Macaca mulatta NRDC Nardilysin

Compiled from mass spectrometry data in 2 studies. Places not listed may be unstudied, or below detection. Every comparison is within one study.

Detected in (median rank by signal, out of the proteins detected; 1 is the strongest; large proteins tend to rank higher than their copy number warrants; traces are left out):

* seminal plasma: #800 of 1600 (1 study)
* fallopian tube: #1900 of 6400 (1 study)
* thyroid gland: #2100 of 5000 (1 study)
* pancreas: #2200 of 5300 (1 study)
* stomach: #2800 of 6600 (1 study)
* heart: #2300 of 3300 (1 study)
* spleen: #3200 of 6400 (1 study)
* adrenal gland: #3800 of 7100 (1 study)
* pituitary gland: #3900 of 7200 (1 study)
* duodenum: #3900 of 5900 (1 study)
* thymus: #4200 of 6800 (1 study)
* cecum: #4300 of 6500 (1 study)